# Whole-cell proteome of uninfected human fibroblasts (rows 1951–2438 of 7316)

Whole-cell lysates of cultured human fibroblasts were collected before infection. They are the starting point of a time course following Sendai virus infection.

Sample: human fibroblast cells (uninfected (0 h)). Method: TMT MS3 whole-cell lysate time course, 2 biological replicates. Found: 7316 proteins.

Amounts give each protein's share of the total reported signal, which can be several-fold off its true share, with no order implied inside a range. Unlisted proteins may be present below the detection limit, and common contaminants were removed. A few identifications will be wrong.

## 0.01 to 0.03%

| Symbol | Name |
| --- | --- |
| AARS2 | Alanine--tRNA ligase, mitochondrial |
| AASDHPPT | L-aminoadipate-semialdehyde dehydrogenase-phosphopantetheinyl transferase |
| ABR | Active breakpoint cluster region-related protein |
| ACADM | Medium-chain specific acyl-CoA dehydrogenase, mitochondrial |
| ACBD5 | Acyl-CoA-binding domain-containing protein 5 |
| ACOX3 | Peroxisomal acyl-coenzyme A oxidase 3 |
| ADGRE5 | Adhesion G protein-coupled receptor E5 |
| ADI1 | Acireductone dioxygenase |
| AGFG1 | Arf-GAP domain and FG repeat-containing protein 1 |
| AGO2 | Protein argonaute-2 |
| AHCYL1 | S-adenosylhomocysteine hydrolase-like protein 1 |
| AHCYL2 | Adenosylhomocysteinase 3 |
| AIDA | Axin interactor, dorsalization-associated protein |
| AIMP2 | Aminoacyl tRNA synthase complex-interacting multifunctional protein 2 |
| AKT2 | RAC-beta serine/threonine-protein kinase |
| ALDH1A1 | Aldehyde dehydrogenase 1A1 |
| ALDH2 | Aldehyde dehydrogenase, mitochondrial |
| ALDH4A1 | Delta-1-pyrroline-5-carboxylate dehydrogenase, mitochondrial |
| AMOTL2 | Angiomotin-like protein 2 |
| ANKLE2 | Ankyrin repeat and LEM domain-containing protein 2 |
| ANKMY2 | Ankyrin repeat and MYND domain-containing protein 2 |
| ANKRD17 | Ankyrin repeat domain-containing protein 17 |
| ANKRD44 | Serine/threonine-protein phosphatase 6 regulatory ankyrin repeat subunit B |
| ANP32A | Acidic leucine-rich nuclear phosphoprotein 32 family member A |
| APAF1 | Apoptotic protease-activating factor 1 |
| ARAP1 | Arf-GAP with Rho-GAP domain, ANK repeat and PH domain-containing protein 1 |
| ARFGAP1 | ADP-ribosylation factor GTPase-activating protein 1 |
| ARHGAP10 | Rho GTPase-activating protein 10 |
| ARHGAP12 | Rho GTPase-activating protein 12 |
| ARHGAP24 | Rho GTPase-activating protein 24 |
| ARID1B | AT-rich interactive domain-containing protein 1B |
| ARID4B | AT-rich interactive domain-containing protein 4B |
| ARMC8 | Armadillo repeat-containing protein 8 |
| ARMT1 | Damage-control phosphatase ARMT1 |
| ASH2L | Set1/Ash2 histone methyltransferase complex subunit ASH2 |
| ATP2C1 | Calcium-transporting ATPase type 2C member 1 |
| ATP6V1D | V-type proton ATPase subunit D |
| AVEN | Cell death regulator Aven |
| BACH1 | Transcription regulator protein BACH1 |
| BAIAP2 | BAR/IMD domain-containing adapter protein 2 |
| BCL9L | B-cell CLL/lymphoma 9-like protein |
| BCR | Breakpoint cluster region protein |
| BICD1 | Protein bicaudal D homolog 1 |
| BOP1 | Ribosome biogenesis protein BOP1 |
| BPGM | Bisphosphoglycerate mutase |
| BRD9 | Bromodomain-containing protein 9 |
| BSG | Basigin |
| BZW2 | eIF5-mimic protein 1 |
| CALCOCO2 | Calcium-binding and coiled-coil domain-containing protein 2 |
| CAPN7 | Calpain-7 |
| CAPZA2 | F-actin-capping protein subunit alpha-2 |
| CARM1 | Histone-arginine methyltransferase CARM1 |
| CBX8 | Chromobox protein homolog 8 |
| CC2D1B | Coiled-coil and C2 domain-containing protein 1B |
| CCDC50 | Coiled-coil domain-containing protein 50 |
| CCDC9 | Coiled-coil domain-containing protein 9 |
| CDC16 | Cell division cycle protein 16 homolog |
| CDC40 | Pre-mRNA-processing factor 17 |
| CDC42 | Cell division control protein 42 homolog |
| CELF1 | CUGBP Elav-like family member 1 |
| CEP97 | Centrosomal protein of 97 kDa |
| CERT1 | Ceramide transfer protein |
| CHCHD3 | MICOS complex subunit MIC19 |
| CHD1 | Chromodomain-helicase-DNA-binding protein 1 |
| CHD1L | Chromodomain-helicase-DNA-binding protein 1-like |
| CHD2 | Chromodomain-helicase-DNA-binding protein 2 |
| CHMP1A | Charged multivesicular body protein 1a |
| CLCC1 | Chloride channel CLIC-like protein 1 |
| CLPTM1 | Putative lipid scramblase CLPTM1 |
| CLTB | Clathrin light chain B |
| CNOT3 | CCR4-NOT transcription complex subunit 3 |
| CNP | 2',3'-cyclic-nucleotide 3'-phosphodiesterase |
| COG5 | Conserved oligomeric Golgi complex subunit 5 |
| COG7 | Conserved oligomeric Golgi complex subunit 7 |
| COL2A1 | Collagen alpha-1(II) chain |
| COL7A1 | Collagen alpha-1(VII) chain |
| COPS6 | COP9 signalosome complex subunit 6 |
| COX4I1 | Cytochrome c oxidase subunit 4 isoform 1, mitochondrial |
| COX5B | Cytochrome c oxidase subunit 5B, mitochondrial |
| CPNE1 | Copine-1 |
| CPSF3 | Cleavage and polyadenylation specificity factor subunit 3 |
| CPT2 | Carnitine O-palmitoyltransferase 2, mitochondrial |
| CRK | Adapter molecule crk |
| CRKL | Crk-like protein |
| CRNKL1 | Crooked neck-like protein 1 |
| CRYZ | Quinone oxidoreductase |
| CSK | Tyrosine-protein kinase CSK |
| CSNK2A2 | Casein kinase II subunit alpha' |
| CSNK2B | Casein kinase II subunit beta |
| CSTF2T | Cleavage stimulation factor subunit 2 tau variant |
| CTCF | Transcriptional repressor CTCF |
| CTNNA2 | Catenin alpha-2 |
| CTR9 | RNA polymerase-associated protein CTR9 homolog |
| CWC15 | Spliceosome-associated protein CWC15 homolog |
| CYB5R2 | NADH-cytochrome b5 reductase 2 |
| CYP20A1 | Cytochrome P450 20A1 |
| CYP51A1 | Lanosterol 14-alpha demethylase |
| DAB2IP | Disabled homolog 2-interacting protein |
| DARS2 | Aspartate--tRNA ligase, mitochondrial |
| DCAF1 | DDB1- and CUL4-associated factor 1 |
| DCAF6 | DDB1- and CUL4-associated factor 6 |
| DCTN3 | Dynactin subunit 3 |
| DDX10 | Probable ATP-dependent RNA helicase DDX10 |
| DDX20 | Probable ATP-dependent RNA helicase DDX20 |
| DDX41 | Probable ATP-dependent RNA helicase DDX41 |
| DDX47 | Probable ATP-dependent RNA helicase DDX47 |
| DDX50 | ATP-dependent RNA helicase DDX50 |
| DDX56 | Probable ATP-dependent RNA helicase DDX56 |
| DFFA | DNA fragmentation factor subunit alpha |
| DHRS7 | Dehydrogenase/reductase SDR family member 7 |
| DIAPH2 | Protein diaphanous homolog 2 |
| DIP2B | Disco-interacting protein 2 homolog B |
| DLAT | Dihydrolipoyllysine-residue acetyltransferase component of pyruvate dehydrogenase complex, mitochondrial |
| DLG1 | Disks large homolog 1 |
| DMAP1 | DNA methyltransferase 1-associated protein 1 |
| DNAAF5 | Dynein axonemal assembly factor 5 |
| DNAJB11 | DnaJ homolog subfamily B member 11 |
| DNAJC6 | Auxilin |
| DNAJC9 | DnaJ homolog subfamily C member 9 |
| DPF2 | Zinc finger protein ubi-d4 |
| DPP4 | Dipeptidyl peptidase 4 |
| DRAP1 | Dr1-associated corepressor |
| DTX3L | E3 ubiquitin-protein ligase DTX3L |
| DUT | Deoxyuridine 5'-triphosphate nucleotidohydrolase, mitochondrial |
| EBNA1BP2 | Probable rRNA-processing protein EBP2 |
| ECH1 | Delta(3,5)-Delta(2,4)-dienoyl-CoA isomerase, mitochondrial |
| ECHDC1 | Ethylmalonyl-CoA decarboxylase |
| EIF1AX | Eukaryotic translation initiation factor 1A, X-chromosomal |
| EIF3K | Eukaryotic translation initiation factor 3 subunit K |
| EIF6 | Eukaryotic translation initiation factor 6 |
| ELAVL1 | ELAV-like protein 1 |
| ELOB | Elongin-B |
| EMC3 | ER membrane protein complex subunit 3 |
| EMD | Emerin |
| EMILIN1 | EMILIN-1 |
| EML1 | Echinoderm microtubule-associated protein-like 1 |
| EML2 | Echinoderm microtubule-associated protein-like 2 |
| ENSA | Alpha-endosulfine |
| EP400 | E1A-binding protein p400 |
| ERCC5 | DNA excision repair protein ERCC-5 |
| ERCC6L | DNA excision repair protein ERCC-6-like |
| ERGIC3 | Endoplasmic reticulum-Golgi intermediate compartment protein 3 |
| ERLEC1 | Endoplasmic reticulum lectin 1 |
| ESYT2 | Extended synaptotagmin-2 |
| EXOC3 | Exocyst complex component 3 |
| EXOC6B | Exocyst complex component 6B |
| FABP5 | Fatty acid-binding protein 5 |
| FAH | Fumarylacetoacetase |
| FAM3C | Protein FAM3C |
| FAM98A | Protein FAM98A |
| FARSA | Phenylalanine--tRNA ligase alpha subunit |
| FBXL18 | F-box/LRR-repeat protein 18 |
| FIP1L1 | Pre-mRNA 3'-end-processing factor FIP1 |
| FMN2 | Formin-2 |
| FMNL3 | Formin-like protein 3 |
| FNBP1 | Formin-binding protein 1 |
| FRMD4A | FERM domain-containing protein 4A |
| GALNT5 | Polypeptide N-acetylgalactosaminyltransferase 5 |
| GBP1 | Guanylate-binding protein 1 |
| GGH | Gamma-glutamyl hydrolase |
| GIPC1 | PDZ domain-containing protein GIPC1 |
| GIT1 | ARF GTPase-activating protein GIT1 |
| GMPPB | Mannose-1-phosphate guanylyltransferase catalytic subunit beta |
| GMPR2 | GMP reductase 2 |
| GNL1 | Guanine nucleotide-binding protein-like 1 |
| GNPAT | Dihydroxyacetone phosphate acyltransferase |
| GNPDA1 | Glucosamine-6-phosphate deaminase 1 |
| GNPNAT1 | Glucosamine 6-phosphate N-acetyltransferase |
| GOLM1 | Golgi membrane protein 1 |
| GPS1 | COP9 signalosome complex subunit 1 |
| GRB2 | Growth factor receptor-bound protein 2 |
| GTF2E2 | Transcription initiation factor IIE subunit beta |
| GTF3C4 | General transcription factor 3C polypeptide 4 |
| GTPBP1 | GTP-binding protein 1 |
| H1-0 | Histone H1.0 |
| HDAC1 | Histone deacetylase 1 |
| HDAC5 | Histone deacetylase 5 |
| HECTD3 | E3 ubiquitin-protein ligase HECTD3 |
| HELLS | Lymphoid-specific helicase |
| HERC1 | Probable E3 ubiquitin-protein ligase HERC1 |
| HIP1R | Huntingtin-interacting protein 1-related protein |
| HMGN5 | High mobility group nucleosome-binding domain-containing protein 5 |
| HNRNPA0 | Heterogeneous nuclear ribonucleoprotein A0 |
| HNRNPLL | Heterogeneous nuclear ribonucleoprotein L-like |
| HPRT1 | Hypoxanthine-guanine phosphoribosyltransferase |
| HSD17B12 | Very-long-chain 3-oxoacyl-CoA reductase |
| HSPA12A | Heat shock 70 kDa protein 12A |
| HSPA14 | Heat shock 70 kDa protein 14 |
| HTATIP2 | Protein HTATIP2 |
| IBTK | Inhibitor of Bruton tyrosine kinase |
| IGBP1 | Immunoglobulin-binding protein 1 |
| INTS1 | Integrator complex subunit 1 |
| INTS13 | Integrator complex subunit 13 |
| INTS3 | Integrator complex subunit 3 |
| INTS6 | Integrator complex subunit 6 |
| IPO4 | Importin-4 |
| ITGB3 | Integrin beta-3 |
| ITPA | Inosine triphosphate pyrophosphatase |
| IVNS1ABP | Influenza virus NS1A-binding protein |
| IWS1 | Protein IWS1 homolog |
| JPH2 | Junctophilin-2 |
| KIF11 | Kinesin-like protein KIF11 |
| KIRREL1 | Kin of IRRE-like protein 1 |
| KLC2 | Kinesin light chain 2 |
| KNL1 | Outer kinetochore KNL1 complex subunit KNL1 |
| KRI1 | Protein KRI1 homolog |
| KRR1 | KRR1 small subunit processome component homolog |
| LDLR | Low-density lipoprotein receptor |
| LEMD3 | Inner nuclear membrane protein Man1 |
| LIG1 | DNA ligase 1 |
| LIMD1 | LIM domain-containing protein 1 |
| LIMS2 | LIM and senescent cell antigen-like-containing domain protein 2 |
| LPCAT2 | Lysophosphatidylcholine acyltransferase 2 |
| LRCH3 | DISP complex protein LRCH3 |
| LRRC40 | Leucine-rich repeat-containing protein 40 |
| LRRC41 | Leucine-rich repeat-containing protein 41 |
| LSG1 | Large subunit GTPase 1 homolog |
| LSM14A | Protein LSM14 homolog A |
| LSS | Lanosterol synthase |
| MAP2K1 | Dual specificity mitogen-activated protein kinase kinase 1 |
| MAP4K4 | Mitogen-activated protein kinase kinase kinase kinase 4 |
| MAP4K5 | Mitogen-activated protein kinase kinase kinase kinase 5 |
| MAPK14 | Mitogen-activated protein kinase 14 |
| MAT2B | Methionine adenosyltransferase 2 subunit beta |
| MCCC2 | Methylcrotonoyl-CoA carboxylase beta chain, mitochondrial |
| MCM3AP | Germinal-center associated nuclear protein |
| MCTS1 | Malignant T-cell-amplified sequence 1 |
| MED1 | Mediator of RNA polymerase II transcription subunit 1 |
| MED12 | Mediator of RNA polymerase II transcription subunit 12 |
| MED16 | Mediator of RNA polymerase II transcription subunit 16 |
| MEPCE | 7SK snRNA methylphosphate capping enzyme |
| MESD | LRP chaperone MESD |
| MET | Hepatocyte growth factor receptor |
| MFGE8 | Lactadherin |
| MGMT | Methylated-DNA--protein-cysteine methyltransferase |
| MICU1 | Calcium uptake protein 1, mitochondrial |
| MINK1 | Misshapen-like kinase 1 |
| MMUT | Methylmalonyl-CoA mutase, mitochondrial |
| MRPL1 | Large ribosomal subunit protein uL1m |
| MRPL15 | Large ribosomal subunit protein uL15m |
| MRPL24 | Large ribosomal subunit protein uL24m |
| MRPL44 | Large ribosomal subunit protein mL44 |
| MRPL47 | Large ribosomal subunit protein uL29m |
| MRPL48 | Large ribosomal subunit protein mL48 |
| MRPS5 | Small ribosomal subunit protein uS5m |
| MTAP | S-methyl-5'-thioadenosine phosphorylase |
| MXRA7 | Matrix-remodeling-associated protein 7 |
| MYDGF | Myeloid-derived growth factor |
| MYEF2 | Myelin expression factor 2 |
| MYO9A | Unconventional myosin-IXa |
| NAGK | N-acetyl-D-glucosamine kinase |
| NAPRT | Nicotinate phosphoribosyltransferase |
| NCBP1 | Nuclear cap-binding protein subunit 1 |
| NDUFA7 | NADH dehydrogenase [ubiquinone] 1 alpha subcomplex subunit 7 |
| NDUFV2 | NADH dehydrogenase [ubiquinone] flavoprotein 2, mitochondrial |
| NECAP2 | Adaptin ear-binding coat-associated protein 2 |
| NF2 | Merlin |
| NFIC | Nuclear factor 1 C-type |
| NGLY1 | Peptide-N(4)-(N-acetyl-beta-glucosaminyl)asparagine amidase |
| NHERF1 | Na(+)/H(+) exchange regulatory cofactor NHE-RF1 |
| NID2 | Nidogen-2 |
| NLN | Neurolysin, mitochondrial |
| NMD3 | 60S ribosomal export protein NMD3 |
| NOL11 | Nucleolar protein 11 |
| NOL6 | Nucleolar protein 6 |
| NOP14 | Nucleolar protein 14 |
| NRAS | GTPase NRas |
| NSD3 | Histone-lysine N-methyltransferase NSD3 |
| NUDT21 | Cleavage and polyadenylation specificity factor subunit 5 |
| NUMB | Protein numb homolog |
| NUP160 | Nuclear pore complex protein Nup160 |
| NUP188 | Nucleoporin NUP188 |
| NUP54 | Nucleoporin p54 |
| NUP85 | Nuclear pore complex protein Nup85 |
| NUP88 | Nuclear pore complex protein Nup88 |
| OAS3 | 2'-5'-oligoadenylate synthase 3 |
| OGFOD1 | Prolyl 3-hydroxylase OGFOD1 |
| OSBPL6 | Oxysterol-binding protein-related protein 6 |
| OTUB1 | Ubiquitin thioesterase OTUB1 |
| PAIP1 | Polyadenylate-binding protein-interacting protein 1 |
| PANK4 | 4'-phosphopantetheine phosphatase |
| PATL1 | Protein PAT1 homolog 1 |
| PAWR | PRKC apoptosis WT1 regulator protein |
| PCID2 | PCI domain-containing protein 2 |
| PCNP | PEST proteolytic signal-containing nuclear protein |
| PDAP1 | 28 kDa heat- and acid-stable phosphoprotein |
| PDCD4 | Programmed cell death protein 4 |
| PDCD5 | Programmed cell death protein 5 |
| PDE12 | 2',5'-phosphodiesterase 12 |
| PEA15 | Astrocytic phosphoprotein PEA-15 |
| PEF1 | Peflin |
| PELP1 | Proline-, glutamic acid- and leucine-rich protein 1 |
| PEX14 | Peroxisomal membrane protein PEX14 |
| PFDN1 | Prefoldin subunit 1 |
| PGLS | 6-phosphogluconolactonase |
| PGRMC2 | Membrane-associated progesterone receptor component 2 |
| PHF2 | Lysine-specific demethylase PHF2 |
| PHPT1 | 14 kDa phosphohistidine phosphatase |
| PIGS | GPI-anchor transamidase component PIGS |
| PLA2G4A | Cytosolic phospholipase A2 |
| PLPBP | Pyridoxal phosphate homeostasis protein |
| PLRG1 | Pleiotropic regulator 1 |
| PMPCB | Mitochondrial-processing peptidase subunit beta |
| PNKP | Bifunctional polynucleotide phosphatase/kinase |
| POFUT2 | GDP-fucose protein O-fucosyltransferase 2 |
| POLD1 | DNA polymerase delta catalytic subunit |
| POLR3A | DNA-directed RNA polymerase III subunit RPC1 |
| POM121 | Nuclear envelope pore membrane protein POM 121 |
| PPIG | Peptidyl-prolyl cis-trans isomerase G |
| PPIP5K2 | Inositol hexakisphosphate and diphosphoinositol-pentakisphosphate kinase 2 |
| PPP1R10 | Serine/threonine-protein phosphatase 1 regulatory subunit 10 |
| PPP1R12C | Protein phosphatase 1 regulatory subunit 12C |
| PPP2R3A | Serine/threonine-protein phosphatase 2A regulatory subunit B'' subunit alpha |
| PPP3R1 | Calcineurin subunit B type 1 |
| PPP6C | Serine/threonine-protein phosphatase 6 catalytic subunit |
| PPWD1 | Peptidylprolyl isomerase domain and WD repeat-containing protein 1 |
| PRKACB | cAMP-dependent protein kinase catalytic subunit beta |
| PRKAG1 | 5'-AMP-activated protein kinase subunit gamma-1 |
| PRKAR2B | cAMP-dependent protein kinase type II-beta regulatory subunit |
| PRMT5 | Protein arginine N-methyltransferase 5 |
| PSMA2 | Proteasome subunit alpha type-2 |
| PSMB3 | Proteasome subunit beta type-3 |
| PSMB4 | Proteasome subunit beta type-4 |
| PSMD8 | 26S proteasome non-ATPase regulatory subunit 8 |
| PSMD9 | 26S proteasome non-ATPase regulatory subunit 9 |
| PSME4 | Proteasome activator complex subunit 4 |
| PTCD3 | Small ribosomal subunit protein mS39 |
| PWP2 | Periodic tryptophan protein 2 homolog |
| RAB10 | Ras-related protein Rab-10 |
| RAB14 | Ras-related protein Rab-14 |
| RAB34 | Ras-related protein Rab-34 |
| RAB3B | Ras-related protein Rab-3B |
| RABEP2 | Rab GTPase-binding effector protein 2 |
| RABGGTA | Geranylgeranyl transferase type-2 subunit alpha |
| RABL6 | Rab-like protein 6 |
| RAD23B | UV excision repair protein RAD23 homolog B |
| RAI1 | Retinoic acid-induced protein 1 |
| RBBP5 | Retinoblastoma-binding protein 5 |
| RBCK1 | RanBP-type and C3HC4-type zinc finger-containing protein 1 |
| RBM12B | RNA-binding protein 12B |
| RBM17 | Splicing factor 45 |
| RBM22 | Pre-mRNA-splicing factor RBM22 |
| RBM39 | RNA-binding protein 39 |
| RBM4 | RNA-binding protein 4 |
| RCN3 | Reticulocalbin-3 |
| REEP5 | Receptor expression-enhancing protein 5 |
| RELA | Transcription factor p65 |
| RELCH | RAB11-binding protein RELCH |
| REPS1 | RalBP1-associated Eps domain-containing protein 1 |
| RIC8A | Chaperone Ric-8A |
| RNASEH2A | Ribonuclease H2 subunit A |
| RPL19 | Large ribosomal subunit protein eL19 |
| RPS18 | Small ribosomal subunit protein uS13 |
| RPS20 | Small ribosomal subunit protein uS10 |
| RPS26 | Small ribosomal subunit protein eS26 |
| RPS28 | Small ribosomal subunit protein eS28 |
| RPS5 | Small ribosomal subunit protein uS7 |
| RPS6KA3 | Ribosomal protein S6 kinase alpha-3 |
| RRAGC | Ras-related GTP-binding protein C |
| RRS1 | Ribosome biogenesis regulatory protein homolog |
| SARM1 | NAD(+) hydrolase SARM1 |
| SARNP | SAP domain-containing ribonucleoprotein |
| SBF1 | Myotubularin-related protein 5 |
| SCAF4 | SR-related and CTD-associated factor 4 |
| SCAF8 | SR-related and CTD-associated factor 8 |
| SCARB2 | Lysosome membrane protein 2 |
| SDHB | Succinate dehydrogenase [ubiquinone] iron-sulfur subunit, mitochondrial |
| SEC23B | Protein transport protein Sec23B |
| SELENBP1 | Methanethiol oxidase |
| SEMA3C | Semaphorin-3C |
| SERPINB8 | Serpin B8 |
| SERPINB9 | Serpin B9 |
| SERPINE2 | Glia-derived nexin |
| SFXN1 | Sideroflexin-1 |
| SHC1 | SHC-transforming protein 1 |
| SKIC8 | Superkiller complex protein 8 |
| SKP1 | S-phase kinase-associated protein 1 |
| SLC12A4 | Solute carrier family 12 member 4 |
| SLC12A6 | Solute carrier family 12 member 6 |
| SLC4A2 | Anion exchange protein 2 |
| SLC7A1 | High affinity cationic amino acid transporter 1 |
| SLMAP | Sarcolemmal membrane-associated protein |
| SMARCE1 | SWI/SNF-related matrix-associated actin-dependent regulator of chromatin subfamily E member 1 |
| SMC5 | Structural maintenance of chromosomes protein 5 |
| SMU1 | WD40 repeat-containing protein SMU1 |
| SNAP23 | Synaptosomal-associated protein 23 |
| SNTB1 | Beta-1-syntrophin |
| SNX3 | Sorting nexin-3 |
| SNX4 | Sorting nexin-4 |
| SNX5 | Sorting nexin-5 |
| SORBS3 | Vinexin |
| SOS1 | Son of sevenless homolog 1 |
| SPATS2 | Spermatogenesis-associated serine-rich protein 2 |
| SPECC1 | Cytospin-B |
| SPTBN4 | Spectrin beta chain, non-erythrocytic 4 |
| SREK1 | Splicing regulatory glutamine/lysine-rich protein 1 |
| SRGAP2 | SLIT-ROBO Rho GTPase-activating protein 2 |
| SRP14 | Signal recognition particle 14 kDa protein |
| SRRM1 | Serine/arginine repetitive matrix protein 1 |
| SRSF11 | Serine/arginine-rich splicing factor 11 |
| SRSF3 | Serine/arginine-rich splicing factor 3 |
| SRSF7 | Serine/arginine-rich splicing factor 7 |
| SRSF9 | Serine/arginine-rich splicing factor 9 |
| STAG1 | Cohesin subunit SA-1 |
| STBD1 | Starch-binding domain-containing protein 1 |
| STING1 | Stimulator of interferon genes protein |
| STK24 | Serine/threonine-protein kinase 24 |
| STK3 | Serine/threonine-protein kinase 3 |
| STK39 | STE20/SPS1-related proline-alanine-rich protein kinase |
| STT3B | Dolichyl-diphosphooligosaccharide--protein glycosyltransferase subunit STT3B |
| STXBP1 | Syntaxin-binding protein 1 |
| SYNC | Syncoilin |
| SYNJ1 | Synaptojanin-1 |
| TACC2 | Transforming acidic coiled-coil-containing protein 2 |
| TASOR | Protein TASOR |
| TBC1D23 | TBC1 domain family member 23 |
| TBC1D4 | TBC1 domain family member 4 |
| TBL2 | Transducin beta-like protein 2 |
| TCEA1 | Transcription elongation factor A protein 1 |
| TCEAL4 | Transcription elongation factor A protein-like 4 |
| TECR | Very-long-chain enoyl-CoA reductase |
| TFAM | Transcription factor A, mitochondrial |
| THOC5 | THO complex subunit 5 |
| THYN1 | Thymocyte nuclear protein 1 |
| TICAM2 | TIR domain-containing adapter molecule 2 |
| TLE4 | Transducin-like enhancer protein 4 |
| TLR9 | Toll-like receptor 9 |
| TMED9 | Transmembrane emp24 domain-containing protein 9 |
| TMEM87A | Transmembrane protein 87A |
| TNPO3 | Transportin-3 |
| TOMM34 | Mitochondrial import receptor subunit TOM34 |
| TP53I3 | Quinone oxidoreductase PIG3 |
| TPP1 | Tripeptidyl-peptidase 1 |
| TRA2B | Transformer-2 protein homolog beta |
| TRAPPC8 | Trafficking protein particle complex subunit 8 |
| TRIM16 | Tripartite motif-containing protein 16 |
| TRIM3 | Tripartite motif-containing protein 3 |
| TRIM56 | E3 ubiquitin-protein ligase TRIM56 |
| TRMT1 | tRNA (guanine(26)-N(2))-dimethyltransferase |
| TRMT10C | tRNA methyltransferase 10 homolog C |
| TSPYL5 | Testis-specific Y-encoded-like protein 5 |
| TTC4 | Tetratricopeptide repeat protein 4 |
| TTLL12 | Tubulin--tyrosine ligase-like protein 12 |
| TUBA4A | Tubulin alpha-4A chain |
| TUBGCP2 | Gamma-tubulin complex component 2 |
| TUBGCP3 | Gamma-tubulin complex component 3 |
| U2AF2 | Splicing factor U2AF 65 kDa subunit |
| UAP1L1 | UDP-N-acetylhexosamine pyrophosphorylase-like protein 1 |
| UBA7 | Ubiquitin-like modifier-activating enzyme 7 |
| UBE2M | NEDD8-conjugating enzyme Ubc12 |
| UBE2O | (E3-independent) E2 ubiquitin-conjugating enzyme |
| UBE3C | Ubiquitin-protein ligase E3C |
| UBR1 | E3 ubiquitin-protein ligase UBR1 |
| UBXN1 | UBX domain-containing protein 1 |
| UBXN4 | UBX domain-containing protein 4 |
| UBXN7 | UBX domain-containing protein 7 |
| UCHL5 | Ubiquitin carboxyl-terminal hydrolase isozyme L5 |
| UGGT2 | UDP-glucose:glycoprotein glucosyltransferase 2 |
| UROD | Uroporphyrinogen decarboxylase |
| USE1 | Vesicle transport protein USE1 |
| USP34 | Ubiquitin carboxyl-terminal hydrolase 34 |
| USP39 | Ubiquitin carboxyl-terminal hydrolase 39 |
| USP4 | Ubiquitin carboxyl-terminal hydrolase 4 |
| VAC14 | Protein VAC14 homolog |
| VDAC3 | Non-selective voltage-gated ion channel VDAC3 |
| VIRMA | Protein virilizer homolog |
| VPS18 | Vacuolar protein sorting-associated protein 18 homolog |
| VPS26B | Vacuolar protein sorting-associated protein 26B |
| VPS28 | Vacuolar protein sorting-associated protein 28 homolog |
| VPS33A | Vacuolar protein sorting-associated protein 33A |
| VPS36 | Vacuolar protein-sorting-associated protein 36 |
| VPS4A | Vacuolar protein sorting-associated protein 4A |
| VPS52 | Vacuolar protein sorting-associated protein 52 homolog |
| WDFY1 | WD repeat and FYVE domain-containing protein 1 |
| WDR12 | Ribosome biogenesis protein WDR12 |
| WDR47 | WD repeat-containing protein 47 |
| WDR70 | WD repeat-containing protein 70 |
| WDR75 | WD repeat-containing protein 75 |
| WDR82 | WD repeat-containing protein 82 |
| WWC2 | Protein WWC2 |
| XRCC1 | DNA repair protein XRCC1 |
| ZC2HC1A | Zinc finger C2HC domain-containing protein 1A |
| ZC3H15 | Zinc finger CCCH domain-containing protein 15 |
| ZCCHC8 | Zinc finger CCHC domain-containing protein 8 |
| ZEB2 | Zinc finger E-box-binding homeobox 2 |
| ZFYVE1 | Zinc finger FYVE domain-containing protein 1 |
| ZNF281 | Zinc finger protein 281 |
| ZSWIM8 | Zinc finger SWIM domain-containing protein 8 |